Title: cfa (Cyclopropane-fatty-acyl-phospholipid synthase), Clostridioides difficile

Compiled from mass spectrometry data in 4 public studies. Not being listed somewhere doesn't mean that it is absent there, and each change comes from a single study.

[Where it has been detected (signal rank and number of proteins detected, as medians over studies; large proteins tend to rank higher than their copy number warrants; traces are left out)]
- cultured cells (Clostridioides difficile with Agathobacter rectalis); no. 270 of 1700 (1 study)
- cultured cells; no. 370 of 1600 (3 studies, 340 to 520)
- spores; no. 420 of 1100 (1 study)

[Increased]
- co-culture with Agathobacter rectalis vs mono-culture, in Clostridioides difficile 630 grown anaerobically in mGAM medium: 2.2x (n=4)